## CARHSP1 (CSD domain-containing protein), Gallus gallus [A0A3Q2TWK2]

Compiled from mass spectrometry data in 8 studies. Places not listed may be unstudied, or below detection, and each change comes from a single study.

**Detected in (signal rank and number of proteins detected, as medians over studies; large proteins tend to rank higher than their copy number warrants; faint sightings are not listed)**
- liver	rank 670 of 5300 (1 study)
- breast muscle	rank 700 of 1300 (1 study)
- embryonic fibroblasts	rank 1100 of 2300 (1 study)
- midbrain	rank 1900 of 5800 (1 study)
- DT40 cells	rank 1800 of 5100 (2 studies, 1700 to 1900)
- chondrogenic micromass culture	rank 2000 of 5900 (1 study)
- bursa of Fabricius (Gallus gallus with Reticuloendotheliosis virus)	rank 3300 of 5600 (1 study)

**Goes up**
- day 15 vs day 1 of chondrogenic culture [chondrogenic micromass cultures from chicken embryonic limb bud chondroprogenitor cells]: 3× (n=3)
- day 6 vs day 1 of chondrogenic culture [chondrogenic micromass cultures from chicken embryonic limb bud chondroprogenitor cells]: 2.7× (n=3)